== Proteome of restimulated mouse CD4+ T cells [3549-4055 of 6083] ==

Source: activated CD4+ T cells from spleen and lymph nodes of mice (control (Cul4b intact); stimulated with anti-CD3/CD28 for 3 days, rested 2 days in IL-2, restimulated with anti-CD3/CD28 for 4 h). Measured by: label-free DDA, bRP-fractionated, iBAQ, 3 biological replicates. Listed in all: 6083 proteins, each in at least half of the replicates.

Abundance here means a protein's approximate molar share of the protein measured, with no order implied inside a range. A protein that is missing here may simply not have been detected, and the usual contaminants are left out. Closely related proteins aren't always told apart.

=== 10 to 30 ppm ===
Symbol	Protein
Acad11	Acyl-CoA dehydrogenase family member 11
Acss2	Acetyl-coenzyme A synthetase, cytoplasmic
Actr5	Actin-related protein 5
Ahctf1	Protein ELYS
Aida	Axin interactor, dorsalization-associated protein
Anapc2	Anaphase-promoting complex subunit 2
Anapc4	Anaphase-promoting complex subunit 4
Ankrd46	Ankyrin repeat domain-containing protein 46
Arb2a	Cotranscriptional regulator ARB2A
Arfrp1	ADP-ribosylation factor-related protein 1
Arih2	E3 ubiquitin-protein ligase ARIH2
Bckdhb	2-oxoisovalerate dehydrogenase subunit beta, mitochondrial
Bcl7b/Bcl7a	B-cell CLL/lymphoma 7 protein family member B
Birc6	Dual E2 ubiquitin-conjugating enzyme/E3 ubiquitin-protein ligase BIRC6
Bst2	Bone marrow stromal antigen 2
Cdyl2	Chromodomain Y-like protein 2
Cept1	Choline/ethanolaminephosphotransferase 1
Chd1	Chromodomain-helicase-DNA-binding protein 1
Chd8	Chromodomain-helicase-DNA-binding protein 8
Chtf18	Chromosome transmission fidelity protein 18 homolog
Cluh	Clustered mitochondria protein homolog
Cnot10	CCR4-NOT transcription complex subunit 10
Cnot8	CCR4-NOT transcription complex subunit 8
Cog4	Conserved oligomeric Golgi complex subunit 4
Cryzl1	Quinone oxidoreductase-like protein 1
Custos	Protein CUSTOS
Dad1	Dolichyl-diphosphooligosaccharide--protein glycosyltransferase subunit DAD1
Ddx50	ATP-dependent RNA helicase DDX50
Dhx58	ATP-dependent RNA helicase DHX58
Diablo	Diablo IAP-binding mitochondrial protein
Dsn1	Kinetochore-associated protein DSN1 homolog
Echdc1	Ethylmalonyl-CoA decarboxylase
Egr3	Early growth response protein 3
Eif2s3y	Eukaryotic translation initiation factor 2 subunit 3, Y-linked
Eif4enif1	Eukaryotic translation initiation factor 4E transporter
Elf2	ETS-related transcription factor Elf-2
Ephx1	Epoxide hydrolase 1
Ercc1	DNA excision repair protein ERCC-1
Etnk1	Ethanolamine kinase 1
Etv6	Transcription factor ETV6
Exoc2	Exocyst complex component 2
Fgd3	FYVE, RhoGEF and PH domain-containing protein 3
Fkbp15	FK506-binding protein 15
Flnb	Filamin-B
Fmc1	Protein FMC1 homolog
Get4	Golgi to ER traffic protein 4 homolog
Ggct	Gamma-glutamylcyclotransferase
Glmn	Glomulin
Gopc	Golgi-associated PDZ and coiled-coil motif-containing protein
Gpalpp1	GPALPP motifs-containing protein 1
Gtf3c2	General transcription factor 3C polypeptide 2
Haus2	HAUS augmin-like complex subunit 2
Hdhd3	Haloacid dehalogenase-like hydrolase domain-containing protein 3
Hectd1	E3 ubiquitin-protein ligase HECTD1
Icam2	Intercellular adhesion molecule 2
Ints1	Integrator complex subunit 1
Irak4	Interleukin-1 receptor-associated kinase 4
Kif23	Kinesin-like protein KIF23
Klhdc4	Kelch domain-containing protein 4
Kyat3	Kynurenine--oxoglutarate transaminase 3
Lancl2	LanC-like protein 2
Limd1	LIM domain-containing protein 1
Lrrc8c	Volume-regulated anion channel subunit LRRC8C
Mad2l1bp	MAD2L1-binding protein
Man2a1	Alpha-mannosidase 2
Map7d2	MAP7 domain-containing protein 2
Mpc2	Mitochondrial pyruvate carrier 2
Mrrf	Ribosome-recycling factor, mitochondrial
Mtfr1l	Mitochondrial fission regulator 1-like
Mthfs	5-formyltetrahydrofolate cyclo-ligase
Mtmr1	Phosphatidylinositol-3-phosphate phosphatase MTMR1
Mvb12a	Multivesicular body subunit 12A
Ncapg2	Condensin-2 complex subunit G2
Ndufaf3	NADH dehydrogenase [ubiquinone] 1 alpha subcomplex assembly factor 3
Nedd1	Protein NEDD1
Nisch	Nischarin
Nxn	Nucleoredoxin
Orc3	Origin recognition complex subunit 3
P2rx7	P2X purinoceptor 7
Pacsin1	Protein kinase C and casein kinase substrate in neurons protein 1
Pdlim4	PDZ and LIM domain protein 4
Pdrg1	p53 and DNA damage-regulated protein 1
Phf10	PHD finger protein 10
Poglut1	Protein O-glucosyltransferase 1
Polr1a	DNA-directed RNA polymerase I subunit RPA1
Pros1	Vitamin K-dependent protein S
Prxl2a	Peroxiredoxin-like 2A
Q9CQ90	Uncharacterized protein C9orf85 homolog
Ranbp10	Ran-binding protein 10
Rfx1	MHC class II regulatory factor RFX1
Rnf181	E3 ubiquitin-protein ligase RNF181
Rnf25	E3 ubiquitin-protein ligase RNF25
Rnf31	E3 ubiquitin-protein ligase RNF31
Rpf1	Ribosome production factor 1
S100a1	Protein S100-A1
Scyl2	SCY1-like protein 2
Sec62	Translocation protein SEC62
Septin8	Septin-8
Sharpin	Sharpin
Skap2	Src kinase-associated phosphoprotein 2
Slc29a1	Equilibrative nucleoside transporter 1
Snupn	Snurportin-1
Srgap2	SLIT-ROBO Rho GTPase-activating protein 2
Swap70	Switch-associated protein 70
Taf7	Transcription initiation factor TFIID subunit 7
Tbc1d10a	TBC1 domain family member 10A
Tbp/Tbpl2	TATA-box-binding protein
Tigar	Fructose-2,6-bisphosphatase TIGAR
Timm23	Mitochondrial import inner membrane translocase subunit Tim23
Tlk1	Serine/threonine-protein kinase tousled-like 1
Tm9sf4	Transmembrane 9 superfamily member 4
Tmco6	Transmembrane and coiled-coil domain-containing protein 6
Tp53bp1	TP53-binding protein 1
Uap1	UDP-N-acetylhexosamine pyrophosphorylase
Ubfd1	Ubiquitin domain-containing protein UBFD1
Uhrf2	E3 ubiquitin-protein ligase UHRF2
Usp25	Ubiquitin carboxyl-terminal hydrolase 25
Utp11	Probable U3 small nucleolar RNA-associated protein 11
Vps72	Vacuolar protein sorting-associated protein 72 homolog
Washc2	WASH complex subunit 2
Washc3	WASH complex subunit 3
Yif1b	Protein YIF1B
Ypel5	Protein yippee-like 5
Ythdf1	YTH domain-containing family protein 1
Zbtb7a	Zinc finger and BTB domain-containing protein 7A

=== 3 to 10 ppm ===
Gene	Protein
Aasdhppt	L-aminoadipate-semialdehyde dehydrogenase-phosphopantetheinyl transferase
Abcd1	ATP-binding cassette sub-family D member 1
Abhd10	Palmitoyl-protein thioesterase ABHD10, mitochondrial
Abr	Active breakpoint cluster region-related protein
Abraxas1	BRCA1-A complex subunit Abraxas 1
Acd	Adrenocortical dysplasia protein
Acss1	Acetyl-coenzyme A synthetase 2-like, mitochondrial
Adprm	Manganese-dependent ADP-ribose/CDP-alcohol diphosphatase
Agfg2	Arf-GAP domain and FG repeat-containing protein 2
Ahcyl1	S-adenosylhomocysteine hydrolase-like protein 1
Aim2	Interferon-inducible protein AIM2
Akr1e2	1,5-anhydro-D-fructose reductase
Aldh1b1	Aldehyde dehydrogenase X, mitochondrial
Angel2	Protein angel homolog 2
Ankmy2	Ankyrin repeat and MYND domain-containing protein 2
Ankrd13a	Ankyrin repeat domain-containing protein 13A
Ankrd54	Ankyrin repeat domain-containing protein 54
Arhgap27	Rho GTPase-activating protein 27
Arid2	AT-rich interactive domain-containing protein 2
Armc8	Armadillo repeat-containing protein 8
Armt1	Damage-control phosphatase ARMT1
Arsb	Arylsulfatase B
Ascc1	Activating signal cointegrator 1 complex subunit 1
Ate1	Arginyl-tRNA--protein transferase 1
Atf2	Cyclic AMP-dependent transcription factor ATF-2
Atg4b	Cysteine protease ATG4B
Atg7	Ubiquitin-like modifier-activating enzyme ATG7
Atl2	Atlastin-2
Atp13a1	Endoplasmic reticulum transmembrane helix translocase
Aurka	Aurora kinase A
Aven	Cell death regulator Aven
Bard1	BRCA1-associated RING domain protein 1
Bckdha	2-oxoisovalerate dehydrogenase subunit alpha, mitochondrial
Bcl2l11	Bcl-2-like protein 11
Bcl2l13	Bcl-2-like protein 13
Becn1	Beclin-1
Borcs6	BLOC-1-related complex subunit 6
Borcs7	BLOC-1-related complex subunit 7
Casp7	Caspase-7
Ccdc51	Mitochondrial potassium channel
Ccdc93	Coiled-coil domain-containing protein 93
Ccnd2	G1/S-specific cyclin-D2
Ccz1	Vacuolar fusion protein CCZ1 homolog
Cd81	CD81 antigen
Cd84	SLAM family member 5
Cdca7	Cell division cycle-associated protein 7
Cdipt	CDP-diacylglycerol--inositol 3-phosphatidyltransferase
Cdk12	Cyclin-dependent kinase 12
Cdk7	Cyclin-dependent kinase 7
Cdyl	Chromodomain Y-like protein
Cebpb	CCAAT/enhancer-binding protein beta
Cep97	Centrosomal protein of 97 kDa
Cers5	Ceramide synthase 5
Chid1	Chitinase domain-containing protein 1
Chm	Rab proteins geranylgeranyltransferase component A 1
Chmp2b	Charged multivesicular body protein 2b
Chmp6	Charged multivesicular body protein 6
Chmp7	Charged multivesicular body protein 7
Cip2a	Protein CIP2A
Clasp1	CLIP-associating protein 1
Cnot11	CCR4-NOT transcription complex subunit 11
Cnot6l	CCR4-NOT transcription complex subunit 6-like
Cog2	Conserved oligomeric Golgi complex subunit 2
Colgalt1	Procollagen galactosyltransferase 1
Coq3	Ubiquinone biosynthesis O-methyltransferase, mitochondrial
Cox19	Cytochrome c oxidase assembly protein COX19
Cox20	Cytochrome c oxidase assembly protein COX20, mitochondrial
Csnk1d	Casein kinase I isoform delta
Cstf2t	Cleavage stimulation factor subunit 2 tau variant
Cwc25	Pre-mRNA-splicing factor CWC25 homolog
Derpc	Decreased expression in renal and prostate cancer protein
Dhcr24	Delta(24)-sterol reductase
Dhrs7	Dehydrogenase/reductase SDR family member 7
Dlgap4	Disks large-associated protein 4
Dlgap5	Disks large-associated protein 5
Dnaaf5	Dynein axonemal assembly factor 5
Dnajb6	DnaJ homolog subfamily B member 6
Dnajc11	DnaJ homolog subfamily C member 11
Dok1	Docking protein 1
Dpcd	Protein DPCD
Dph2	2-(3-amino-3-carboxypropyl)histidine synthase subunit 2
Dph7	Diphthine methyltransferase
Dyrk1a	Dual specificity tyrosine-phosphorylation-regulated kinase 1A
Ecd	Protein ecdysoneless homolog
Egln1	Egl nine homolog 1
Ehmt1	Histone-lysine N-methyltransferase EHMT1
Ehmt2	Histone-lysine N-methyltransferase EHMT2
Emc1	ER membrane protein complex subunit 1
Epm2aip1	EPM2A-interacting protein 1
Ercc6l	DNA excision repair protein ERCC-6-like
Ess2	Splicing factor ESS-2 homolog
Exoc4	Exocyst complex component 4
Exoc5	Exocyst complex component 5
Fah	Fumarylacetoacetase
Fam177a1	Protein FAM177A1
Fbxl6	F-box/LRR-repeat protein 6
Fbxo7	F-box only protein 7
Fbxw11	F-box/WD repeat-containing protein 11
Fdx2	Ferredoxin-2, mitochondrial
Fibp	Acidic fibroblast growth factor intracellular-binding protein
Fig4	Polyphosphoinositide phosphatase
Fndc3a	Fibronectin type-III domain-containing protein 3A
Fos	Protein c-Fos
Foxo1	Forkhead box protein O1
Fsd1l	FSD1-like protein
Ftl1	Ferritin light chain 1
Fuom	Fucose mutarotase
Galnt1	Polypeptide N-acetylgalactosaminyltransferase 1
Gcdh	Glutaryl-CoA dehydrogenase, mitochondrial
Gle1	mRNA export factor GLE1
Glmp	Glycosylated lysosomal membrane protein
Gmnn	Geminin
Gnl3l	Guanine nucleotide-binding protein-like 3-like protein
Gnpda2	Glucosamine-6-phosphate deaminase 2
Golga5	Golgin subfamily A member 5
Gpatch11	G patch domain-containing protein 11
Gps2	G protein pathway suppressor 2
Gtf3c4	General transcription factor 3C polypeptide 4
Gys1	Glycogen [starch] synthase, muscle
H2-Ab1	H-2 class II histocompatibility antigen, A beta chain
Hacd2	Very-long-chain (3R)-3-hydroxyacyl-CoA dehydratase 2
Hacl1	2-hydroxyacyl-CoA lyase 1
Haus3	HAUS augmin-like complex subunit 3
Haus4	HAUS augmin-like complex subunit 4
Hbs1l	HBS1-like protein
Hdac6	Protein deacetylase HDAC6
Hectd3	E3 ubiquitin-protein ligase HECTD3
Hmmr	Hyaluronan mediated motility receptor
Hopx	Homeodomain-only protein
Hscb	Iron-sulfur cluster co-chaperone protein HscB
Hsd17b7	3-keto-steroid reductase/17-beta-hydroxysteroid dehydrogenase 7
Htt	Huntingtin
Icam1	Intercellular adhesion molecule 1
Icos	Inducible T-cell costimulator
Ifit3	Interferon-induced protein with tetratricopeptide repeats 3
Ifng	Interferon gamma
Igf2r	Cation-independent mannose-6-phosphate receptor
Ing4	Inhibitor of growth protein 4
Ints10	Integrator complex subunit 10
Ipo11	Importin-11
Irf2bp1	Interferon regulatory factor 2-binding protein 1
Irf2bpl	Probable E3 ubiquitin-protein ligase IRF2BPL
Itgav	Integrin alpha-V
Jak3	Tyrosine-protein kinase JAK3
Jakmip1	Janus kinase and microtubule-interacting protein 1
Katna1	Katanin p60 ATPase-containing subunit A1
Kdm4b	Lysine-specific demethylase 4B
Kdm6b	Lysine-specific demethylase 6B
Khnyn	Protein KHNYN
Kiaa2013	Uncharacterized protein KIAA2013
Kif18b	Kinesin-like protein KIF18B
Kif21b	Kinesin-like protein KIF21B
Kifbp	KIF-binding protein
Knstrn	Small kinetochore-associated protein
Krit1	Krev interaction trapped protein 1
Ktn1	Kinectin
Lamp2	Lysosome-associated membrane glycoprotein 2
Lbh	Protein LBH
Lgals7	Galectin-7
Limk2	LIM domain kinase 2
Lmna	Prelamin-A/C
Lrrc20	Leucine-rich repeat-containing protein 20
Lrrfip2	Leucine-rich repeat flightless-interacting protein 2
Lsm10	U7 snRNA-associated Sm-like protein LSm10
Map4k4	Mitogen-activated protein kinase kinase kinase kinase 4
Mbnl3	Muscleblind-like protein 3
Mccc2	Methylcrotonoyl-CoA carboxylase beta chain, mitochondrial
Mdc1	Mediator of DNA damage checkpoint protein 1
Med14	Mediator of RNA polymerase II transcription subunit 14
Med19	Mediator of RNA polymerase II transcription subunit 19
Med25	Mediator of RNA polymerase II transcription subunit 25
Mettl13	eEF1A lysine and N-terminal methyltransferase
Mettl2	tRNA N(3)-cytidine methyltransferase METTL2
Mgat1	Alpha-1,3-mannosyl-glycoprotein 2-beta-N-acetylglucosaminyltransferase
Mios	GATOR2 complex protein MIOS
Mlf2	Myeloid leukemia factor 2
Mlh1	DNA mismatch repair protein Mlh1
Mmtag2	Multiple myeloma tumor-associated protein 2 homolog
Mpc1	Mitochondrial pyruvate carrier 1
Mpg	DNA-3-methyladenine glycosylase
Mrpl2	Large ribosomal subunit protein uL2m
Mrpl35	Large ribosomal subunit protein bL35m
Mrps11	Small ribosomal subunit protein uS11m
Mrps14	Small ribosomal subunit protein uS14m
Mrps2	Small ribosomal subunit protein uS2m
Ms4a6b	Membrane-spanning 4-domains subfamily A member 6B
Mtmr3	Phosphatidylinositol-3,5-bisphosphate 3-phosphatase MTMR3
Mtmr6	Phosphatidylinositol-3,5-bisphosphate 3-phosphatase MTMR6
Mvk	Mevalonate kinase
Myo9b	Unconventional myosin-IXb
Naa16	N-alpha-acetyltransferase 16, NatA auxiliary subunit
Naa30	N-alpha-acetyltransferase 30
Naa35	N-alpha-acetyltransferase 35, NatC auxiliary subunit
Nabp2	SOSS complex subunit B1
Nagk	N-acetyl-D-glucosamine kinase
Natd1	Protein NATD1
Nbeal2	Neurobeachin-like protein 2
Ncf1	Neutrophil cytosol factor 1
Ncor1	Nuclear receptor corepressor 1
Nde1	Nuclear distribution protein nudE homolog 1
Ndufb5	NADH dehydrogenase [ubiquinone] 1 beta subcomplex subunit 5, mitochondrial
Neu1	Sialidase-1
Nipbl	Nipped-B-like protein
Nme7	Nucleoside diphosphate kinase homolog 7
Noc3l	Nucleolar complex protein 3 homolog
Nr3c1	Glucocorticoid receptor
Nsrp1	Nuclear speckle splicing regulatory protein 1
Nt5e	5'-nucleotidase
Orc2	Origin recognition complex subunit 2
Orc4	Origin recognition complex subunit 4
Osbpl11	Oxysterol-binding protein-related protein 11
Osbpl8	Oxysterol-binding protein-related protein 8
Otud4	OTU domain-containing protein 4
P10404	MLV-related proviral Env polyprotein
Padi2	Protein-arginine deiminase type-2
Parg	Poly(ADP-ribose) glycohydrolase
Patl1	Protein PAT1 homolog 1
Paxip1	PAX-interacting protein 1
Paxx	Protein PAXX
Pdxdc1	Pyridoxal-dependent decarboxylase domain-containing protein 1
Pecr	Peroxisomal trans-2-enoyl-CoA reductase
Peli1	E3 ubiquitin-protein ligase pellino homolog 1
Pggt1b	Geranylgeranyl transferase type-1 subunit beta
Pgpep1	Pyroglutamyl-peptidase 1
Phf14	PHD finger protein 14
Phf23	PHD finger protein 23
Phip	PH-interacting protein
Pias1	E3 SUMO-protein ligase PIAS1
Pigs	GPI-anchor transamidase component PIGS
Pithd1	PITH domain-containing protein 1
Plekhf2	Pleckstrin homology domain-containing family F member 2
Plekhh1	Pleckstrin homology domain-containing family H member 1
Pmm1	Phosphomannomutase 1
Pogz	Pogo transposable element with ZNF domain
Pole2	DNA polymerase epsilon subunit 2
Pom121	Nuclear envelope pore membrane protein POM 121
Pop7	Ribonuclease P protein subunit p20
Ppfia3	Liprin-alpha-3
Ppox	Protoporphyrinogen oxidase
Ppp1r21	Protein phosphatase 1 regulatory subunit 21
Ppp2r5e	Serine/threonine-protein phosphatase 2A 56 kDa regulatory subunit epsilon isoform
Praf2	PRA1 family protein 2
Prkd2	Serine/threonine-protein kinase D2
Prmt7	Protein arginine N-methyltransferase 7
Prpf39	Pre-mRNA-processing factor 39
Prxl2b	Prostamide/prostaglandin F synthase
Psmc3ip	Homologous-pairing protein 2 homolog
Ptcd3	Small ribosomal subunit protein mS39
Pten	Phosphatidylinositol 3,4,5-trisphosphate 3-phosphatase and dual-specificity protein phosphatase PTEN
Ptgr1	Prostaglandin reductase 1
Pts	6-pyruvoyl tetrahydrobiopterin synthase
Pwwp3a	PWWP domain-containing DNA repair factor 3A
Pycr1	Pyrroline-5-carboxylate reductase 1, mitochondrial
Q5EBG8	Uncharacterized protein C1orf50 homolog
Q80WR5	UPF0688 protein C1orf174 homolog
Q8R3Y5	Uncharacterized protein C19orf47 homolog
Q91V76	Ester hydrolase C11orf54 homolog
Q9CRW3	UPF0538 protein C2orf76 homolog
Rab3gap2	Rab3 GTPase-activating protein non-catalytic subunit
Rab5b	Ras-related protein Rab-5B
Rab9a	Ras-related protein Rab-9A
Rabgap1	Rab GTPase-activating protein 1
Rabl6	Rab-like protein 6
Rad18	E3 ubiquitin-protein ligase RAD18
Rap2c	Ras-related protein Rap-2c
Rbbp9	Serine hydrolase RBBP9
Rbl1	Retinoblastoma-like protein 1
Rbm19	Probable RNA-binding protein 19
Rbm45	RNA-binding protein 45
Rbmx	RNA-binding motif protein, X chromosome
Recql	ATP-dependent DNA helicase Q1
Riok3	Serine/threonine-protein kinase RIO3
Rock2	Rho-associated protein kinase 2
Rpf2	Ribosome production factor 2 homolog
Rrad	GTP-binding protein RAD
Rrp8	Ribosomal RNA-processing protein 8
Rsbn1	Lysine-specific demethylase 9
Rsrc1	Serine/Arginine-related protein 53
Rxrb	Retinoic acid receptor RXR-beta
Samd1	Sterile alpha motif domain-containing protein 1
Sap30l	Histone deacetylase complex subunit SAP30L
Scaf1	Splicing factor, arginine/serine-rich 19
Scaf8	SR-related and CTD-associated factor 8
Scamp4	Secretory carrier-associated membrane protein 4
Scarb2	Lysosome membrane protein 2
Scrib	Protein scribble homolog
Scyl1	N-terminal kinase-like protein
Sdhc	Succinate dehydrogenase cytochrome b560 subunit, mitochondrial
Sec11c	Signal peptidase complex catalytic subunit SEC11C
Sec63	Translocation protein SEC63 homolog
Sell	L-selectin
Sema4d	Semaphorin-4D
Serhl	Serine hydrolase-like protein
Sfswap	Splicing factor, suppressor of white-apricot homolog
Sik3	Serine/threonine-protein kinase SIK3
Sinhcaf	SIN3-HDAC complex-associated factor
Sirt1	NAD-dependent protein deacetylase sirtuin-1
Sirt6	NAD-dependent protein deacylase sirtuin-6
Slc12a6	Solute carrier family 12 member 6
Slc25a13	Electrogenic aspartate/glutamate antiporter SLC25A13, mitochondrial
Slc25a20	Mitochondrial carnitine/acylcarnitine carrier protein
Slc25a22	Mitochondrial glutamate carrier 1
Slc7a1	High affinity cationic amino acid transporter 1
Slc7a6os	Probable RNA polymerase II nuclear localization protein SLC7A6OS
Smad2	Mothers against decapentaplegic homolog 2
Smarcal1	SWI/SNF-related matrix-associated actin-dependent regulator of chromatin subfamily A-like protein 1
Smpdl3a	Cyclic GMP-AMP phosphodiesterase SMPDL3A
Smyd3	Histone-lysine N-methyltransferase SMYD3
Snx15	Sorting nexin-15
Snx18	Sorting nexin-18
Sp4	Transcription factor Sp4
Spg7	Mitochondrial inner membrane m-AAA protease component paraplegin
Sphk2	Sphingosine kinase 2
Srek1ip1	Protein SREK1IP1
Srfbp1	Serum response factor-binding protein 1
Srpk2	SRSF protein kinase 2
Srxn1	Sulfiredoxin-1
Stag1	Cohesin subunit SA-1
Stambp	STAM-binding protein
Strip1	Striatin-interacting protein 1
Strn3	Striatin-3
Sts	Steryl-sulfatase
Stx5	Syntaxin-5
Stx6	Syntaxin-6
Supv3l1	ATP-dependent RNA helicase SUPV3L1, mitochondrial
Sytl1	Synaptotagmin-like protein 1
Taf5	Transcription initiation factor TFIID subunit 5
Tars2	Threonine--tRNA ligase, mitochondrial
Tatdn1	Deoxyribonuclease TATDN1
Tax1bp1	Tax1-binding protein 1 homolog
Tbc1d10b	TBC1 domain family member 10B
Tbk1	Serine/threonine-protein kinase TBK1
Tbrg4	FAST kinase domain-containing protein 4
Tdp1	Tyrosyl-DNA phosphodiesterase 1
Tfeb	Transcription factor EB
Tmem9b	Transmembrane protein 9B
Tmlhe	Trimethyllysine dioxygenase, mitochondrial
Top3b	DNA topoisomerase 3-beta-1
Tp53rkb	EKC/KEOPS complex subunit Tp53rkb
Tpmt	Thiopurine S-methyltransferase
Traf1	TNF receptor-associated factor 1
Trappc13	Trafficking protein particle complex subunit 13
Trappc2	Trafficking protein particle complex subunit 2
Trim32	E3 ubiquitin-protein ligase TRIM32
Trip4	Activating signal cointegrator 1
Trmt1	tRNA (guanine(26)-N(2))-dimethyltransferase
Trmt11	tRNA (guanine(10)-N(2))-methyltransferase TRMT11
Trp53i11	Tumor protein p53-inducible protein 11
Trpv2	Transient receptor potential cation channel subfamily V member 2
Tst	Thiosulfate sulfurtransferase
Ttc5	Tetratricopeptide repeat protein 5
Ttf2	Transcription termination factor 2
Tube1	Tubulin epsilon chain
Tubgcp2	Gamma-tubulin complex component 2
Tut4	Terminal uridylyltransferase 4
Ube2o	(E3-independent) E2 ubiquitin-conjugating enzyme UBE2O
Unc45a	Protein unc-45 homolog A
Use1	Vesicle transport protein USE1
Utp20	Small subunit processome component 20 homolog
Vamp4	Vesicle-associated membrane protein 4
Vcpkmt	Protein N-lysine methyltransferase METTL21D
Vhl	von Hippel-Lindau disease tumor suppressor
Vsir	V-type immunoglobulin domain-containing suppressor of T-cell activation
Vti1a	Vesicle transport through interaction with t-SNAREs homolog 1A
Wdr45	WD repeat domain phosphoinositide-interacting protein 4
Wdr89	WD repeat-containing protein 89
Wipi2	WD repeat domain phosphoinositide-interacting protein 2
Wiz	Protein Wiz
Xrn1	5'-3' exoribonuclease 1
Yaf2	YY1-associated factor 2
Yars2	Tyrosine--tRNA ligase, mitochondrial
Yeats4	YEATS domain-containing protein 4
Yme1l1	ATP-dependent zinc metalloprotease YME1L1
Zbtb14	Zinc finger and BTB domain-containing protein 14
Zcrb1	Zinc finger CCHC-type and RNA-binding motif-containing protein 1
Zfand2b	AN1-type zinc finger protein 2B
Zfp2	Zinc finger protein ZFP2
Zfp36l2	mRNA decay activator protein ZFP36L2
Zmynd11	Zinc finger MYND domain-containing protein 11
Znf24	Zinc finger protein 24
Znf512	Zinc finger protein 512
Znrf2	E3 ubiquitin-protein ligase ZNRF2